Title: Protein content of microdissected regions from human high-grade gliomas, pooled across tumours [1-232 of 2321]

Regions of FFPE IDH-wild-type high-grade gliomas, mostly glioblastomas, were chosen with a deep-learning tool that partitions tissue by histological appearance. Each region was laser-microdissected and analysed by label-free mass spectrometry. Here all regions from all tumours are combined, giving an average picture of the cellular glioma proteome in archival tissue.

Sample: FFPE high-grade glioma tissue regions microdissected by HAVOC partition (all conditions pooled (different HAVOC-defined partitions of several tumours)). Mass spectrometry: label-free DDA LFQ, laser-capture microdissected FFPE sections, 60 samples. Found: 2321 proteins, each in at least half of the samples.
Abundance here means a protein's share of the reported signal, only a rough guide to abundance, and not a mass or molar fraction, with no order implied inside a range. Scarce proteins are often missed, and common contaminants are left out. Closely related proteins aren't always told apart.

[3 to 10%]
symbol	accession	name
GFAP	P14136	Glial fibrillary acidic protein
H2AC20/H2AC18/H2AC14/…	Q16777	Histone H2A type 2-C
H2BC21/H2BC3/H2BC17/…	Q16778	Histone H2B type 2-E
HBB	P68871	Hemoglobin subunit beta
TUBA1A/TUBA3D/TUBA3C/…	Q71U36	Tubulin alpha-1A chain
VIM	P08670	Vimentin

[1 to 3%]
gene name	accession	name
ACTG1	P63261	Actin, cytoplasmic 2
ANXA5	P08758	Annexin A5
H3-3A/H3-5	P84243	Histone H3.3
H4C1	P62805	Histone H4
HBA1	P69905	Hemoglobin subunit alpha
TUBB2B	Q9BVA1	Tubulin beta-2B chain
UBC	P0CG48	Polyubiquitin-C

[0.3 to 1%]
gene	accession	description
ALB	P02768	Albumin
ANXA1	P04083	Annexin A1
CALM3/CALM2/CALM1	P0DP25	Calmodulin-3
CKB	P12277	Creatine kinase B-type
DPYSL2	Q16555	Dihydropyrimidinase-related protein 2
EEF1A1P5/EEF1A1	Q5VTE0	Putative elongation factor 1-alpha-like 3
ENO1	P06733	Alpha-enolase
FTL	P02792	Ferritin light chain
GAPDH	P04406	Glyceraldehyde-3-phosphate dehydrogenase
H2BC14/H2BC15/H2BC9/…	Q99879	Histone H2B type 1-M
H3-7	Q5TEC6	Histone H3-7
HNRNPA2B1	P22626	Heterogeneous nuclear ribonucleoproteins A2/B1
HSP90AA1	P07900	Heat shock protein HSP 90-alpha
HSPA8	P11142	Heat shock cognate 71 kDa protein
PKM	P14618	Pyruvate kinase PKM
PLEC	Q15149	Plectin
PPIA	P62937	Peptidyl-prolyl cis-trans isomerase A
PRDX2	P32119	Peroxiredoxin-2
STMN1	P16949	Stathmin
TUBB4B	P68371	Tubulin beta-4B chain
YWHAE	P62258	14-3-3 protein epsilon

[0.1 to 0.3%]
gene	accession	protein
ACTB	P60709	Actin, cytoplasmic 1
ALDOA	P04075	Fructose-bisphosphate aldolase A
ALDOC	P09972	Fructose-bisphosphate aldolase C
ATP1A2	P50993	Sodium/potassium-transporting ATPase subunit alpha-2
ATP5F1A	P25705	ATP synthase F(1) complex subunit alpha, mitochondrial
ATP5F1B	P06576	ATP synthase F(1) complex subunit beta, mitochondrial
CANX	P27824	Calnexin
CFL1	P23528	Cofilin-1
CRYAB	P02511	Alpha-crystallin B chain
DPYSL3	Q14195	Dihydropyrimidinase-related protein 3
EEF2	P13639	Elongation factor 2
EIF4A1	P60842	Eukaryotic initiation factor 4A-I
ENO2	P09104	Gamma-enolase
FABP7	O15540	Fatty acid-binding protein, brain
FSCN1	Q16658	Fascin
GDI1	P31150	Rab GDP dissociation inhibitor alpha
GLO1	Q04760	Lactoylglutathione lyase
GNAO1	P09471	Guanine nucleotide-binding protein G(o) subunit alpha
GNB1	P62873	Guanine nucleotide-binding protein G(I)/G(S)/G(T) subunit beta-1
GNB2	P62879	Guanine nucleotide-binding protein G(I)/G(S)/G(T) subunit beta-2
GPI	P06744	Glucose-6-phosphate isomerase
GSTP1	P09211	Glutathione S-transferase P
H1-2	P16403	Histone H1.2
H1-5	P16401	Histone H1.5
H2AX/H2AC1	P16104	Histone H2AX
H2AZ2/H2AZ1	Q71UI9	Histone H2A.V
HBD	P02042	Hemoglobin subunit delta
HNRNPA1/HNRNPA1L3/HNRNPA1L2	P09651	Heterogeneous nuclear ribonucleoprotein A1
HNRNPC	B4DY08	Heterogeneous nuclear ribonucleoprotein C
HNRNPD	Q14103	Heterogeneous nuclear ribonucleoprotein D0
HNRNPH1	P31943	Heterogeneous nuclear ribonucleoprotein H
HNRNPK	P61978	Heterogeneous nuclear ribonucleoprotein K
HNRNPM	P52272	Heterogeneous nuclear ribonucleoprotein M
HNRNPU	Q00839	Heterogeneous nuclear ribonucleoprotein U
HSP90AB1	P08238	Heat shock protein HSP 90-beta
HSPB1	P04792	Heat shock protein beta-1
HSPE1	P61604	10 kDa heat shock protein, mitochondrial
IGHG1	P01857	Immunoglobulin heavy constant gamma 1
IGHG2	P01859	Immunoglobulin heavy constant gamma 2
IGHG3	P01860	Immunoglobulin heavy constant gamma 3
IGKC	P01834	Immunoglobulin kappa constant
LAMC3	Q9Y6N6	Laminin subunit gamma-3
LDHA	P00338	L-lactate dehydrogenase A chain
LDHB	P07195	L-lactate dehydrogenase B chain
LGALS1	P09382	Galectin-1
MAPRE1	Q15691	Microtubule-associated protein RP/EB family member 1
MBP	P02686	Myelin basic protein
MDH2	P40926	Malate dehydrogenase, mitochondrial
MIF	P14174	Macrophage migration inhibitory factor
MSN	P26038	Moesin
NES	P48681	Nestin
NPM2	Q86SE8	Nucleoplasmin-2
PCNA	P12004	Proliferating cell nuclear antigen
PDIA3	P30101	Protein disulfide-isomerase A3
PEBP1	P30086	Phosphatidylethanolamine-binding protein 1
PFKM	P08237	ATP-dependent 6-phosphofructokinase, muscle type
PFN1	P07737	Profilin-1
PGK1	P00558	Phosphoglycerate kinase 1
PHGDH	O43175	D-3-phosphoglycerate dehydrogenase
PHPT1	Q9NRX4	14 kDa phosphohistidine phosphatase
PLS3	P13797	Plastin-3
PRDX1	Q06830	Peroxiredoxin-1
PRDX5	P30044	Peroxiredoxin-5, mitochondrial
PRDX6	P30041	Peroxiredoxin-6
RAB10	P61026	Ras-related protein Rab-10
RAP1A/RAP1B/RAP1BL	P62834	Ras-related protein Rap-1A
RPS28	P62857	Small ribosomal subunit protein eS28
S100A6	P06703	Protein S100-A6
SEPTIN11	Q9NVA2	Septin-11
SEPTIN2	Q15019	Septin-2
SFPQ	P23246	Splicing factor, proline- and glutamine-rich
SLC1A3	P43003	Excitatory amino acid transporter 1
SNRPD1	P62314	Small nuclear ribonucleoprotein Sm D1
SPTAN1	Q13813	Spectrin alpha chain, non-erythrocytic 1
SRI	P30626	Sorcin
TF	P02787	Serotransferrin
TMSB4X	P62328	Thymosin beta-4
TPI1	P60174	Triosephosphate isomerase
TPM3	A0A087WWU8	Tropomyosin 3
TUBA1B	P68363	Tubulin alpha-1B chain
TUBA4A	P68366	Tubulin alpha-4A chain
TUBB	P07437	Tubulin beta chain
TUBB2A	Q13885	Tubulin beta-2A chain
TUBB3	Q13509	Tubulin beta-3 chain
TUBB4A	P04350	Tubulin beta-4A chain
UCHL1	P09936	Ubiquitin carboxyl-terminal hydrolase isozyme L1
UNC13D	Q70J99	Protein unc-13 homolog D
USP5	P45974	Ubiquitin carboxyl-terminal hydrolase 5
YKT6	O15498	Synaptobrevin homolog YKT6
YWHAZ	P63104	14-3-3 protein zeta/delta

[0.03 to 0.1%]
gene	accession	protein
ACTN1	P12814	Alpha-actinin-1
ANXA2/ANXA2P2	P07355	Annexin A2
ANXA6	P08133	Annexin A6
APMAP	Q9HDC9	Adipocyte plasma membrane-associated protein
APOB	P04114	Apolipoprotein B-100
ARF1/ARF3	P84077	ADP-ribosylation factor 1
ARF5	P84085	ADP-ribosylation factor 5
ARHGDIA	P52565	Rho GDP-dissociation inhibitor 1
ASMTL	O95671	Probable bifunctional dTTP/UTP pyrophosphatase/methyltransferase protein
ATP1A3	P13637	Sodium/potassium-transporting ATPase subunit alpha-3
C1QBP	Q07021	Complement component 1 Q subcomponent-binding protein, mitochondrial
C3	P01024	Complement C3
CA2	P00918	Carbonic anhydrase 2
CBR1	P16152	Carbonyl reductase [NADPH] 1
CIRBP	Q14011	Cold-inducible RNA-binding protein
CLU	P10909	Clusterin
CNDP2	Q96KP4	Cytosolic non-specific dipeptidase
CNP	P09543	2',3'-cyclic-nucleotide 3'-phosphodiesterase
CTNND2	Q9UQB3	Catenin delta-2
DBI	P07108	Acyl-CoA-binding protein
DDX17	Q92841	Probable ATP-dependent RNA helicase DDX17
DDX39B	Q13838	Spliceosome RNA helicase DDX39B
DHX9	Q08211	ATP-dependent RNA helicase A
EGFR	P00533	Epidermal growth factor receptor
EIF4H	Q15056	Eukaryotic translation initiation factor 4H
FABP5	Q01469	Fatty acid-binding protein 5
FASN	P49327	Fatty acid synthase
FLNA	P21333	Filamin-A
FTH1	P02794	Ferritin heavy chain
GAP43	P17677	Neuromodulin
GLUD1/GLUD2	P00367	Glutamate dehydrogenase 1, mitochondrial
GNAI2	P04899	Guanine nucleotide-binding protein G(i) subunit alpha-2
GSN	P06396	Gelsolin
HNRNPH3	P31942	Heterogeneous nuclear ribonucleoprotein H3
HNRNPR	O43390	Heterogeneous nuclear ribonucleoprotein R
HP1BP3	Q5SSJ5	Heterochromatin protein 1-binding protein 3
HSP90B1	P14625	Endoplasmin
HSPA1B/HSPA1A	P0DMV9	Heat shock 70 kDa protein 1B
HSPA5	P11021	Endoplasmic reticulum chaperone BiP
HSPA9	P38646	Stress-70 protein, mitochondrial
HSPD1	P10809	60 kDa heat shock protein, mitochondrial
IDH2	P48735	Isocitrate dehydrogenase [NADP], mitochondrial
IGHM	P01871	Immunoglobulin heavy constant mu
KPNB1	Q14974	Importin subunit beta-1
LAP3	P28838	Cytosol aminopeptidase
LMAN2L	Q9H0V9	VIP36-like protein
LMNA	P02545	Prelamin-A/C
LMNB1	P20700	Lamin-B1
MACROH2A1	O75367	Core histone macro-H2A.1
MAP1B	P46821	Microtubule-associated protein 1B
MAPK1	P28482	Mitogen-activated protein kinase 1
MARCKS	P29966	Myristoylated alanine-rich C-kinase substrate
MATR3	P43243	Matrin-3
MT-CO2	P00403	Cytochrome c oxidase subunit 2
MTA2	O94776	Metastasis-associated protein MTA2
MYL6	P60660	Myosin light polypeptide 6
NCL	P19338	Nucleolin
NIPSNAP2	O75323	Protein NipSnap homolog 2
NME2/NME2P1	P22392	Nucleoside diphosphate kinase B
PAFAH1B3	Q15102	Platelet-activating factor acetylhydrolase IB subunit alpha1
PARK7	Q99497	Parkinson disease protein 7
PDIA6	Q15084	Protein disulfide-isomerase A6
PEA15	Q15121	Astrocytic phosphoprotein PEA-15
PGD	P52209	6-phosphogluconate dehydrogenase, decarboxylating
PGLS	O95336	6-phosphogluconolactonase
PLP1	P60201	Myelin proteolipid protein
PPIB	P23284	Peptidyl-prolyl cis-trans isomerase B
PPP1CB	P62140	Serine/threonine-protein phosphatase PP1-beta catalytic subunit
PRR14L	Q5THK1	Protein PRR14L
PTBP1	P26599	Polypyrimidine tract-binding protein 1
PYGB	P11216	Glycogen phosphorylase, brain form
RAB1B	Q9H0U4	Ras-related protein Rab-1B
RBMX	P38159	RNA-binding motif protein, X chromosome
RPL6	Q02878	Large ribosomal subunit protein eL6
RPL7	P18124	Large ribosomal subunit protein uL30
RPL9	P32969	Large ribosomal subunit protein uL6
RPS10	P46783	Small ribosomal subunit protein eS10
RPS16	P62249	Small ribosomal subunit protein uS9
RPS3	P23396	Small ribosomal subunit protein uS3
RPS7	P62081	Small ribosomal subunit protein eS7
RPSA	P08865	Small ribosomal subunit protein uS2
RTN4	Q9NQC3	Reticulon-4
SCRN1	Q12765	Secernin-1
SDHA	P31040	Succinate dehydrogenase [ubiquinone] flavoprotein subunit, mitochondrial
SEPTIN7	Q16181	Septin-7
SERPINH1	P50454	Serpin H1
SET/SETSIP	Q01105	Protein SET
SFN	P31947	14-3-3 protein sigma
SOD1	P00441	Superoxide dismutase [Cu-Zn]
SOD2	P04179	Superoxide dismutase [Mn], mitochondrial
SPTBN1	Q01082	Spectrin beta chain, non-erythrocytic 1
SRSF3	P84103	Serine/arginine-rich splicing factor 3
SRSF7	Q16629	Serine/arginine-rich splicing factor 7
SYNCRIP	O60506	Heterogeneous nuclear ribonucleoprotein Q
TAGLN2	P37802	Transgelin-2
TKT	P29401	Transketolase
TMSB10	P63313	Thymosin beta-10
TNC	P24821	Tenascin
TUFM	P49411	Elongation factor Tu, mitochondrial
TXN	P10599	Thioredoxin
UBA1	P22314	Ubiquitin-like modifier-activating enzyme 1
UBE2N	P61088	Ubiquitin-conjugating enzyme E2 N
VCP	P55072	Transitional endoplasmic reticulum ATPase
WDR1	O75083	WD repeat-containing protein 1
XRCC6	P12956	X-ray repair cross-complementing protein 6
YWHAG	P61981	14-3-3 protein gamma
YWHAH	Q04917	14-3-3 protein eta
YWHAQ	P27348	14-3-3 protein theta

Glial fibrillary acidic protein and vimentin top the list with histones, tubulins and actin, as expected for densely cellular astrocytic tumour. Hemoglobin and albumin rank high because the microdissected tissue contains blood and extravasated plasma. Brain-type proteins such as creatine kinase B, FABP7 and DPYSL2 reflect the neural setting of these tumours. Values are shares of the total protein signal, not absolute amounts, and the 60 runs are largely repeat injections of regions from a small number of tumours.